== Klhl9 – Kelch-like protein 9 in Mus musculus ==

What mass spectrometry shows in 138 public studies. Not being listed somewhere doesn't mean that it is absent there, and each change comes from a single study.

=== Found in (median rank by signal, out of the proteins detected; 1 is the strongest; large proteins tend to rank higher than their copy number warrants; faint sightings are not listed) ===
- Hepa 1-6 cells: no. 480 of 7800 (1 study)
- mini-oocytes: no. 1000 of 6000 (1 study)
- full-grown oocytes: no. 1300 of 4200 (1 study)
- neural stem cells: no. 1600 of 6500 (2 studies, 1200 to 2100)
- posterior presomitic mesoderm: no. 1900 of 7400 (1 study)
- somites: no. 1900 of 7500 (1 study)
- anterior presomitic mesoderm: no. 1900 of 7500 (1 study)
- subcutaneous adipose tissue: no. 2700 of 8700 (1 study)
- visceral adipose tissue: no. 2800 of 8700 (1 study)
- MIN6 cells: no. 2800 of 8300 (1 study)
- C2C12 cells: no. 2600 of 7200 (1 study)
- fibroblasts: no. 2800 of 7900 (1 study)
- kidney medullary cells: no. 2200 of 4200 (1 study)
- blood progenitor cells: no. 3100 of 8300 (1 study)
- Th2 cells: no. 2900 of 7200 (1 study)
- hepatoma cells: no. 3200 of 8600 (1 study)
- fetal liver HSPCs: no. 2200 of 3800 (1 study)
- primary myoblasts: no. 2800 of 6000 (1 study)
- head: no. 2800 of 5800 (1 study)
- embryo: no. 2800 of 5400 (2 studies, 2700 to 2800)
- ML-1 cells: no. 3300 of 7000 (1 study)
- testis: no. 3700 of 8900 (2 studies, 2600 to 4800)
- glomeruli: no. 3900 of 9700 (1 study)
- jejunum: no. 3600 of 7600 (2 studies, 3000 to 4100)
- embryonic fibroblasts: no. 3400 of 6900 (10 studies, middle half 2900 to 3800)
- tenocytes: no. 3300 of 6200 (1 study)
- B16-F10 cells: no. 3600 of 7400 (1 study)
- nucleus pulposus: no. 2800 of 4300 (1 study)
- bone marrow inflammatory monocytes: no. 3600 of 6700 (1 study)
- blood myeloid cells: no. 3400 of 6000 (1 study)
- IMG microglial cells: no. 3900 of 7700 (2 studies, 3200 to 4500)
- cytotoxic T cells: no. 3600 of 6600 (1 study)
- MEF cells: no. 3200 of 5100 (1 study)
- stomach: no. 3700 of 7100 (1 study)
- NIH-3T3 cells: no. 3400 of 5700 (3 studies, 3300 to 3400)
- hippocampal neurons: no. 4100 of 8000 (1 study)
- spinal cord stem cell cultures: no. 3200 of 4900 (1 study)
- kidney glomerulus: no. 4400 of 8800 (1 study)
- retina: no. 3900 of 6700 (2 studies, 3400 to 4300)
- immortalized bone marrow-derived macrophages: no. 3500 of 5400 (2 studies, 2800 to 4200)
- retinal progenitor cells: no. 3300 of 4700 (1 study)
- bone marrow-derived macrophages: no. 3900 of 6500 (3 studies, 3400 to 4300)
- pancreatic cancer organoids: no. 3500 of 5100 (1 study)
- podocytes: no. 4200 of 7400 (1 study)
- kidney tubules: no. 3800 of 6100 (2 studies, 3700 to 3900)
- large intestine: no. 4200 of 7300 (1 study)
- brain endothelial cells: no. 4200 of 7200 (1 study)
- preosteoclasts: no. 3700 of 5600 (1 study)
- neocortex: no. 3600 of 5100 (1 study)
- embryonic stem cells: no. 3900 of 6000 (4 studies, 3600 to 4100)
- spinal cord macrophages: no. 4600 of 8400 (1 study)
- kidney: no. 4300 of 7100 (4 studies, 3400 to 5700)
- cortical neurons: no. 4500 of 7700 (2 studies, 3700 to 5300)
- nucleus accumbens: no. 3700 of 5400 (1 study)
- embryo head: no. 4400 of 7400 (1 study)
- brain: no. 4400 of 7400 (7 studies, 3400 to 5600)
- hippocampus: no. 4400 of 7500 (4 studies, 3900 to 4900)
- gonadal adipose tissue: no. 4100 of 6400 (1 study)
- cerebellum: no. 4300 of 6900 (1 study)
- thoracic aorta: no. 4600 of 7900 (1 study)
- thymus: no. 4600 of 8000 (1 study)
- spleen: no. 4300 of 6600 (1 study)
- dorsal root ganglion: no. 5000 of 8800 (2 studies, 4600 to 5400)
- liver: no. 4600 of 7400 (11 studies, middle half 3900 to 4700)
- CD8+ T cells: no. 4600 of 7700 (5 studies, 3100 to 5100)
- lung: no. 4800 of 8000 (4 studies, 3700 to 5900)
- neuroblastoma tumor: no. 4800 of 8200 (2 studies, 3500 to 6100)
- colon epithelial cells: no. 4700 of 7700 (1 study)
- ovary: no. 4700 of 7900 (1 study)
- cerebral cortex: no. 4400 of 6800 (4 studies, 2700 to 4800)
- muscle stem cells: no. 4400 of 6900 (1 study)
- thalamus: no. 5100 of 8800 (1 study)
- gonadal white adipocytes: no. 4700 of 7600 (1 study)
- microglia: no. 4500 of 6700 (2 studies, 3900 to 5000)
- CD4+ T cells: no. 4700 of 7400 (3 studies, 3600 to 5400)
- bone marrow: no. 4900 of 7600 (2 studies, 4200 to 5600)
- colon: no. 5500 of 9400 (2 studies, 5400 to 5600)
- BV-2 cells: no. 5100 of 8100 (1 study)
- cultured microglia: no. 4900 of 7000 (1 study)
- striatum: no. 5600 of 8800 (1 study)
- primary neurons: no. 5800 of 9200 (1 study)
- intestine: no. 5500 of 8000 (1 study)

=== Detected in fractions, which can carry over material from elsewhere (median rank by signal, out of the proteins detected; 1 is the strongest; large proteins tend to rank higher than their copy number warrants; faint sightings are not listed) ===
- C2C12 cells, nucleus: no. 1600 of 5800 (1 study)

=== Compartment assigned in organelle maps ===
- actin-binding proteins: cortical neurons, primary neurons
- cytoplasm: liver

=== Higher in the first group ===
- activated vs naive, in primary B cells from mouse lymph nodes: 7.5x (n=3)
- LPS and IL-4 (24 h) vs naive, in CD19+ B cells sorted from lymph nodes of adult C57BL/6 mice: 4.9x (n=3)
- anti-CD40 + IL-4 (40 h) vs naive, in B cells purified from lymph nodes of adult C57BL/6 mice: 2.4x (n=3)
- anti-IgM (40 h) vs naive, in B cells purified from lymph nodes of adult C57BL/6 mice: 3.8x (n=3)
- anti-IgM + anti-CD40 (40 h) vs naive, in B cells purified from lymph nodes of adult C57BL/6 mice: 4.9x (n=3)
- anti-IgM + anti-CD40 + IL-4 (40 h) vs naive, in B cells purified from lymph nodes of adult C57BL/6 mice: 3.1x (n=3)
- anti-IgM + IL-4 (40 h) vs naive, in B cells purified from lymph nodes of adult C57BL/6 mice: 2.4x (n=3)
- Compound 27 Elovl1 inhibitor (7 days) vs vehicle, in membrane fraction of bone marrow cells from INR leukemic mice co-cultured with bone marrow endothelial cells: 1.7x (n=3)
- CD3/CD28 stimulation for 48 h vs not stimulated, Foxk1 knockout, in CD8+ T cells from wild-type mice: 1.7x (n=4)
- Lsd1 knockout vs wild type, in mouse CCE embryonic stem cells: 1.5x (n=4)
- tirapazamine-resistant subline (kept in 5 µM tirapazamine) vs parental line, in mouse MH22a hepatoma cells: 1.3x (n=3)
- 4F mini-oocytes (day 21) vs in vivo fully grown oocytes, in oocyte-like cells (mini-oocytes) induced in culture from mouse embryonic stem cells vs fully grown oocytes collected from ovaries of mice: 1.6x (n=3)
- postnatal day 5 vs day 2, in oocytes isolated from mouse ovaries: 5.5x (n=6)
- zygotene vs leptotene spermatocytes, in sorted male germ cells from mouse testis: 3.6x (n=3)
- early pachytene vs zygotene spermatocytes, in sorted male germ cells from mouse testis: 2.2x (n=3)

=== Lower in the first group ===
- rapamycin vs no rapamycin, both with anti-IgM + anti-CD40 + IL-4, in primary B cells from mouse lymph nodes, activated in culture: 3.8x (n=3)
- 4 weeks vs 1 week of age, in brain of C57BL/6J mice: 2x (n=9)
- Usp30 knockout vs wild type, IL-2 maintained, in in vitro activated cytotoxic T lymphocytes from mouse, maintained in IL-2: 1.7x (n=4)
- cycloheximide vs none, during 4.5 h anti-CD3 restimulation, wild type, in in vitro activated cytotoxic T lymphocytes from mouse, maintained in IL-2: 3.4x (n=4)
- 200 nM halofuginone (5 h) vs untreated, in eIF2α S/S cells, in mouse embryonic fibroblasts with wild-type eIF2α (S/S): 1.5x (n=2)
- 200 nM halofuginone (5 h) vs untreated, in eIF2α A/A cells, in mouse embryonic fibroblasts with non-phosphorylatable eIF2α (S51A, A/A): 1.6x (n=2)
- 48 h of epiblast-like cell induction vs untreated, in mouse embryonic stem cells (E14TG2a) differentiated towards epiblast-like cells: 1.6x (n=4)
- wild-type LSD1 rescue vs Lsd1 knockout, in mouse CCE embryonic stem cells: 1.5x (n=4)
- catalytic-mutant LSD1 (A540E/K662A) rescue vs Lsd1 knockout, in mouse CCE embryonic stem cells: 1.4x (n=4)
- Pam3CSK4 (100 ng/mL, 6 h) vs untreated, in immortalized bone-marrow-derived macrophages from mice: 9.2x (n=3)
- Pam3CSK4 priming then transfected Kdo2-lipid A vs untreated, in immortalized bone-marrow-derived macrophages from mice: 5x (n=3)
- Pam3CSK4 priming then transfected lipid IVa vs untreated, in immortalized bone-marrow-derived macrophages from mice: 11x (n=3)
- sepsis-associated acute kidney injury vs sepsis without kidney injury, both 24 h after LPS, in kidney of adult male C57BL/6 mice: 2.3x (n=6)
- ethanol vs untreated, in wild-type cells, in mouse kidney medullary (KM) cells: 1.8x (n=3)
- ethanol vs untreated, in Bbs4 knockout cells, in mouse kidney medullary (KM) cells: quantified only in Bbs4 KO untreated (n=3)
- Neisseria OMVs (50 µg/mL, 24 h) vs PBS, in mouse macrophages in culture: 1.9x (n=3)
- osmotic stress (sucrose 450 mosm/L, 24 h) vs control medium, both mock transfected, in mouse embryonic fibroblast (MEF) cells: 1.7x (n=5)
- early diplotene vs late pachytene spermatocytes, in sorted male germ cells from mouse testis: 1.7x (n=3)

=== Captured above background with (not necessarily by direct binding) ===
- LysoTag lysosome IP vs mock IP, in anti-HA pull-downs from homozygous VPS35 D620N knock-in mouse embryonic fibroblasts: 5x (n=6)
- FLAG-Egr1-uORF pull-down vs NIF control pull-down, without cLTP, in anti-FLAG pull-downs from cultured mouse primary neurons: 2.2x (n=3)
- FLAG-Egr1-uORF pull-down vs NIF control pull-down, with 1 h cLTP, in anti-FLAG pull-downs from cultured mouse primary neurons: 2.5x (n=3)

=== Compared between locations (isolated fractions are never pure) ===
- liver vs brain, in Mus musculus: 1.5x higher (n=2)

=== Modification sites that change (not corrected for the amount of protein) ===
- S603 phosphorylation (Q6ZPT1): Ybx1 shRNA knockdown vs non-targeting shRNA, in mouse Ba/F3 pro-B cells expressing JAK2 V617F: quantified only in Ybx1 knockdown (n=4)
- S603 phosphorylation (Q6ZPT1): p38a deletion (4-hydroxytamoxifen) vs ethanol vehicle, in mouse mammary tumour cells with a conditional p38a (Mapk14) allele, SILAC-labelled cultures, phosphopeptide-enriched: 1.6x higher (n=7)